APZ42_028984 (Beta,beta-carotene 15,15'-dioxygenase), Daphnia magna

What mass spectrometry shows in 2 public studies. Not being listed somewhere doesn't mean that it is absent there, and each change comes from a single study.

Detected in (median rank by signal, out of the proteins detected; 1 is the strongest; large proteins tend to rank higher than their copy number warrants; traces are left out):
- gut  no. 1300 of 5000 (1 study)
- whole organism  no. 1100 of 2300 (1 study)
- whole body  no. 1600 of 4400 (1 study)